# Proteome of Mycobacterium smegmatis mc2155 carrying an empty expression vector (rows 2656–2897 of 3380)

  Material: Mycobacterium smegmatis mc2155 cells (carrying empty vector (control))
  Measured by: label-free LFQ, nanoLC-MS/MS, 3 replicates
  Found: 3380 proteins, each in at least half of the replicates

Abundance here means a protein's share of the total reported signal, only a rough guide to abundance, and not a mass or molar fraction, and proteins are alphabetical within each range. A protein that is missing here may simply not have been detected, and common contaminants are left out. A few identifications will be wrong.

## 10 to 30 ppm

| symbol | description |
| --- | --- |
| derI1 | D-erythrulose-4-phosphate isomerase 1 |
| echA19 | Enoyl-CoA hydratase EchA19 |
| folP2 | Dihydropteroate synthase |
| irtA | Mycobactin import ATP-binding/permease protein IrtA |
| mce2B | MCE-family protein MCE1b |
| menJ | Menaquinone reductase |
| MSMEG_0027 | Membrane associated protein |
| MSMEG_0080 | ESX-1 secretion-associated protein EspH |
| MSMEG_0864 | Bacterial membrane flanked domain family protein |
| MSMEG_0926 | DUF2505 domain-containing protein |
| MSMEG_1706 | Xylose transport system permease protein XylH |
| MSMEG_2535 | Dehydrogenase/reductase SDR family protein member 10 |
| MSMEG_3400 | Glutamyl-tRNA(Gln) amidotransferase subunit A |
| MSMEG_3532 | Serine/threonine dehydratase family protein |
| MSMEG_3785 | PfkB-family protein carbohydrate kinase |
| MSMEG_5418 | Iron permease FTR1 |
| MSMEG_5767 | ER-bound oxygenase mpaB/mpaB'/Rubber oxygenase catalytic domain-containing protein |
| MSMEI_0084 | Fructose-1-phosphate kinase and related fructose-6-phosphate kinase (PfkB) (1-phosphofructokinase protein) |
| MSMEI_0207 | SMP-30/Gluconolaconase/LRE-like region |
| MSMEI_0795 | Transcriptional regulator, TetR family |
| MSMEI_0823 | Monovalent cation/proton antiporter, MnhG/PhaG subunit |
| MSMEI_0825 | Multisubunit Na+/H+ antiporter MnhE subunit-like protein |
| MSMEI_1273 | Oligopeptide transporter OPT |
| MSMEI_1515 | Ethanolamine ammonia-lyase heavy chain |
| MSMEI_2666 | Uncharacterized protein |
| MSMEI_3080 | DUF4333 domain-containing protein |
| MSMEI_3329 | Zinc finger CGNR domain-containing protein |
| MSMEI_3389 | NAD-dependent epimerase/dehydratase |
| MSMEI_3460 | Uncharacterized protein |
| MSMEI_4014 | Acyl-CoA dehydrogenase |
| MSMEI_4199 | Transcriptional regulator, TetR family |
| MSMEI_4391 | Ribosomal RNA small subunit methyltransferase E |
| MSMEI_4565 | Putative DNA glycosylase Mb2491c |
| MSMEI_4611 | Acyltransferase papA2 |
| MSMEI_4618 | Glycosyltransferase family 2 protein |
| MSMEI_5038 | Uncharacterized protein |
| MSMEI_5104 | Diacylglycerol O-acyltransferase |
| MSMEI_5133 | Lipolytic enzyme, G-D-S-L |
| MSMEI_5193 | Transcriptional regulator, MarR family |
| MSMEI_5902 | ABC transporter, ATP-binding protein |
| MSMEI_6028 | Putative membrane protein |
| MSMEI_6307 | Transcriptional regulator, TetR family |
| MSMEI_6337 | ABC transporter, ATPase subunit |
| MSMEI_6383 | ChsH2 C-terminal OB-fold domain-containing protein |
| MSMEI_6528 | Esterase |
| MSMEI_6693 | Endoribonuclease L-PSP |
| nhaA | Na(+)/H(+) antiporter NhaA |
| soxR | Redox-sensitive transcriptional activator SoxR |

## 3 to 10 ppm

| gene name | description |
| --- | --- |
| aftA | Galactan 5-O-arabinofuranosyltransferase |
| aldR | HTH-type transcriptional regulator AldR |
| atpB | ATP synthase subunit a |
| bioB | Biotin synthase |
| bioF | 8-amino-7-oxononanoate synthase |
| ccsA | ABC-type transport system involved in cytochrome c biogenesis, permease component (Cytochrome c assembly membrane protein) |
| cydB | Integral membrane cytochrome D ubiquinol oxidase (Subunit II) CydB |
| cyp136 | Cytochrome P450 CYP136 |
| dnaQ | DNA polymerase III subunit epsilon |
| dtd | D-aminoacyl-tRNA deacylase |
| eccB3 | ESX-3 secretion system ATPase EccB3 |
| eccD3 | ESX-3 secretion system protein EccD3 |
| ectC | L-ectoine synthase |
| eltP | Erythritol/L-threitol-binding protein |
| fadA5 | Acetyl-CoA acetyltransferase FadA5 |
| fadE32 | Acyl-CoA dehydrogenase FadE32 |
| fni | Isopentenyl-diphosphate delta-isomerase |
| gpgS | Glucosyl-3-phosphoglycerate synthase |
| hspR | Putative heat shock protein transcriptional regulator Hspr (Merr family) |
| mbtB | Phenyloxazoline synthase mbtB |
| mce | MCE-family protein MCE1a |
| mce1C | MCE-family protein MCE1c |
| mmpS3 | Putative membrane protein mmpS3 |
| mobA | Probable molybdenum cofactor guanylyltransferase |
| MSMEG5970 | Putative fatty-acid CoA synthetase |
| MSMEG_0385 | Putative glycosyl transferase |
| MSMEG_0416 | Uncharacterized protein |
| MSMEG_0460 | Alpha/beta hydrolase fold |
| MSMEG_0679 | DUF7159 domain-containing protein |
| MSMEG_1110 | Probable conserved transmembrane protein |
| MSMEG_1237 | PASTA domain-containing protein |
| MSMEG_1376 | Putative xylulose kinase |
| MSMEG_1451 | Arylsulfatase |
| MSMEG_1772 | Iron-binding zinc finger CDGSH type domain-containing protein |
| MSMEG_1802 | ChaB protein |
| MSMEG_1887 | PASTA domain-containing protein |
| MSMEG_2106 | Putative transcriptional regulator |
| MSMEG_2142 | Gp36 protein |
| MSMEG_2192 | PAS domain-containing protein |
| MSMEG_2626 | YlxR domain-containing protein |
| MSMEG_2804 | Two-component system sensor kinase |
| MSMEG_3017 | Uncharacterized protein |
| MSMEG_3415 | MarR-family protein regulatory protein |
| MSMEG_3491 | Uncharacterized protein |
| MSMEG_3517 | HAD-superfamily protein subfamily protein IB hydrolase |
| MSMEG_3543 | Soluble secreted antigen MPT53 |
| MSMEG_3551 | Linalool 8-monooxygenase |
| MSMEG_3592 | Secreted protein |
| MSMEG_3958 | Glyoxalase/bleomycin resistance protein/dioxygenase |
| MSMEG_4087 | Major facilitator superfamily protein |
| MSMEG_4661 | Sugar kinase, ribokinase family protein |
| MSMEG_4720 | Mycobacterium membrane protein |
| MSMEG_4913 | LpqM protein |
| MSMEG_4998 | Hydrolase, alpha/beta fold family protein |
| MSMEG_5416 | LpqU protein |
| MSMEG_5566 | Transcriptional regulator |
| MSMEG_5799 | Nucleoside-diphosphate-sugar epimerase |
| MSMEG_5854 | Transcriptional regulator, TetR family protein |
| MSMEG_5968 | Polysaccharide biosynthesis protein |
| MSMEG_6380 | WXG100 family type VII secretion target |
| MSMEG_6430 | Uncharacterized protein |
| MSMEG_6450 | Uncharacterized protein |
| MSMEG_6588 | Fumarylacetoacetate |
| MSMEG_6720 | Epoxide hydrolase |
| MSMEG_6784 | Beta-lactamase |
| MSMEG_6902 | Putative membrane protein |
| MSMEI_0024 | Putative L-ornithine 5-/L-lysine 6-monooxygenase |
| MSMEI_0027 | Conserved membrane protein |
| MSMEI_0052 | Cell wall synthesis protein Wag31 |
| MSMEI_0152 | Putative PAS/PAC sensor protein |
| MSMEI_0238 | Sensor-type histidine kinase prrB |
| MSMEI_0273 | Alpha/beta hydrolase fold-3 |
| MSMEI_0277 | NAD(P)H dehydrogenase (Quinone) |
| MSMEI_0283 | Diacylglycerol O-acyltransferase |
| MSMEI_0298 | Phospholipid/glycerol acyltransferase |
| MSMEI_0356 | Transcriptional regulatory protein (Probably TetR-family) |
| MSMEI_0434 | Amino acid permease-associated region |
| MSMEI_0436 | Transcriptional regulator, MarR family |
| MSMEI_0453 | Metallopeptidase DUF4344 |
| MSMEI_0532 | Transcriptional regulator, LysR family |
| MSMEI_0576 | LacI-family transcriptional regulator |
| MSMEI_0649 | Oxidoreductase, FAD-binding protein |
| MSMEI_0758 | Putative luciferase-like monooxygenase |
| MSMEI_0765 | Amino acid permease-associated region |
| MSMEI_0792 | Uracil-xanthine permease |
| MSMEI_0935 | ER-bound oxygenase mpaB/mpaB'/Rubber oxygenase catalytic domain-containing protein |
| MSMEI_1022 | Sodium/alanine symporter |
| MSMEI_1035 | Regulatory protein |
| MSMEI_1124 | Dihydrodipicolinate synthetase |
| MSMEI_1125 | Short-chain dehydrogenase/reductase SDR |
| MSMEI_1165 | Helicase ATP-binding domain-containing protein |
| MSMEI_1242 | DUF4194 domain-containing protein |
| MSMEI_1248 | Sulfatase |
| MSMEI_1382 | Glyoxalase/bleomycin resistance protein/dioxygenase |
| MSMEI_1570 | HAD-superfamily hydrolase subfamily IA, variant 3:Beta-phosphoglucomutase hydrolase |
| MSMEI_1800 | Transcriptional regulatory protein (Probably TetR-family) |
| MSMEI_1862 | LysR-type transcriptional regulator |
| MSMEI_1887 | Protein serine/threonine phosphatase |
| MSMEI_1966 | Transcriptional regulator LacI family |
| MSMEI_2098 | DUF4265 domain-containing protein |
| MSMEI_2101 | Transcriptional regulator, TetR family |
| MSMEI_2192 | Mycothiol-dependent maleylpyruvate isomerase metal-binding domain-containing protein |
| MSMEI_2195 | histidine kinase |
| MSMEI_2197 | Rifampin monooxygenase |
| MSMEI_2217 | Hydrogenase assembly chaperone hypC/hupF |
| MSMEI_2344 | Transcriptional regulator, MarR family with acetyltransferase activity |
| MSMEI_2393 | Bifunctional translation initiation inhibitor, yjgF family endoribonuclease L-PSP |
| MSMEI_2421 | DUF3500 domain-containing protein |
| MSMEI_2431 | FAD linked oxidase |
| MSMEI_2472 | 3-dehydroquinate dehydratase |
| MSMEI_2534 | Peptidase C26 |
| MSMEI_2598 | Lipoprotein |
| MSMEI_2617 | GntR family transcriptional regulator |
| MSMEI_2708 | Alpha/beta hydrolase fold protein |
| MSMEI_2728 | LysR family transcriptional regulator |
| MSMEI_2739 | Luciferase family protein |
| MSMEI_2821 | Short-chain dehydrogenase/reductase SDR |
| MSMEI_2824 | TetR-family transcriptional regulator |
| MSMEI_2852 | Binding-protein-dependent transport systems inner membrane component |
| MSMEI_2923 | DinB-like domain-containing protein |
| MSMEI_3032 | Extracellular solute-binding protein |
| MSMEI_3052 | Transcriptional regulator, XRE family |
| MSMEI_3060 | Putative transcriptional regulatory protein |
| MSMEI_3136 | Trp region conserved hypothetical membrane protein |
| MSMEI_3165 | Inner-membrane translocator |
| MSMEI_3215 | Luciferase-like protein |
| MSMEI_3262 | Uncharacterized protein |
| MSMEI_3356 | ParD-like antitoxin of type II toxin-antitoxin system |
| MSMEI_3500 | Short-chain dehydrogenase/reductase SDR |
| MSMEI_3560 | Transcriptional regulator, MerR family |
| MSMEI_3563 | DUF881 domain-containing protein |
| MSMEI_3600 | AMP-dependent synthetase and ligase |
| MSMEI_3675 | TetR-family transcriptional regulator |
| MSMEI_3826 | Alcohol dehydrogenase |
| MSMEI_3880 | Putative regulatory protein |
| MSMEI_3974 | TetR family transcriptional regulator |
| MSMEI_3998 | Acyl-CoA dehydrogenase |
| MSMEI_4024 | 6-phosphogluconate dehydrogenase NAD-binding (3-hydroxyisobutyrate dehydrogenase) |
| MSMEI_4047 | Cupin domain protein |
| MSMEI_4074 | D-ribose-binding periplasmic protein |
| MSMEI_4078 | Activator of Hsp90 ATPase homologue 1/2-like C-terminal domain-containing protein |
| MSMEI_4148 | 1-acylglycerol-3-phosphate O-acyltransferase |
| MSMEI_4149 | Uncharacterized protein |
| MSMEI_4164 | Transmembrane protein |
| MSMEI_4234 | Putative flavoprotein |
| MSMEI_4246 | SAM dependent carboxyl methyltransferase |
| MSMEI_4792 | DUF3817 domain-containing protein |
| MSMEI_4797 | Adenylate cyclase |
| MSMEI_4848 | Pyridoxamine 5-phosphate oxidase-related, FMN-binding protein |
| MSMEI_4903 | Uracil DNA glycosylase |
| MSMEI_4972 | ESX-1 secretion-associated protein |
| MSMEI_4985 | Glyoxalase/bleomycin resistance protein/dioxygenase |
| MSMEI_5026 | Response regulator, two-component system |
| MSMEI_5067 | Conserved membrane protein |
| MSMEI_5072 | Conserved MCE associated membrane protein |
| MSMEI_5176 | Alkyl hydroperoxide reductase AhpD |
| MSMEI_5252 | FAD dependent oxidoreductase |
| MSMEI_5362 | Lipoprotein LpqN |
| MSMEI_5365 | Conserved integral membrane protein |
| MSMEI_5401 | Uncharacterized protein |
| MSMEI_5423 | Sugar ABC transporter solute-binding protein |
| MSMEI_5459 | Dioxygenase |
| MSMEI_5464 | DUF985 domain-containing protein |
| MSMEI_5467 | FHA domain containing protein |
| MSMEI_5487 | Putative beta-lactamase, penicillin-binding protein |
| MSMEI_5561 | LysR-family transcriptional regulator |
| MSMEI_5588 | Putative exported protein |
| MSMEI_5767 | Uncharacterized protein |
| MSMEI_5827 | Uncharacterized protein |
| MSMEI_5885 | ABC transporter related protein |
| MSMEI_5925 | AraC-family transcriptional regulator |
| MSMEI_5936 | D-amino acid deaminase |
| MSMEI_6090 | PknH-like extracellular domain-containing protein |
| MSMEI_6127 | Transcription elongation factor |
| MSMEI_6194 | Transcriptional regulator, MarR family |
| MSMEI_6206 | 2-dehydropantoate 2-reductase |
| MSMEI_6308 | Transcriptional regulator, TetR family |
| MSMEI_6315 | Aminocarboxymuconate-semialdehyde decarboxylase |
| MSMEI_6316 | Cupin domain protein |
| MSMEI_6317 | Monooxygenase FAD-binding protein |
| MSMEI_6404 | Putative esterase |
| MSMEI_6412 | SnoaL-like domain-containing protein |
| MSMEI_6440 | NUDIX hydrolase |
| MSMEI_6448 | Short-chain dehydrogenase/reductase SDR |
| MSMEI_6573 | Isoflavone reductase |
| MSMEI_6681 | Transcriptional regulator IclR |
| MSMEI_6715 | Conserved transmembrane protein |
| MSMEI_6717 | DUF5318 domain-containing protein |
| recD | RecBCD enzyme subunit RecD |
| rsmI | Ribosomal RNA small subunit methyltransferase I |
| sugA | ABC sugar transporter, permease component |
| tatC | Sec-independent protein translocase protein TatC |
| thiX | Thioredoxin ThiX |
| tilS | tRNA(Ile)-lysidine synthase |